**Chlorocebus sabaeus PRDX2 Peroxiredoxin 2 [A0A0D9R2M0]**

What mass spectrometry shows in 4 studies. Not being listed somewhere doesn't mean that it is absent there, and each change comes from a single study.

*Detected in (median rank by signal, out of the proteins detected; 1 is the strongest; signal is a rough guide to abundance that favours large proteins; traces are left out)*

  COS-7 cells | rank 1300 of 7900 (1 study)
  Vero E6 cells | rank 1500 of 5100 (2 studies, 970 to 2100)
  Vero E6 cells (Chlorocebus sabaeus with Severe acute respiratory syndrome coronavirus 2) | rank 1900 of 4400 (3 studies, 1700 to 2200)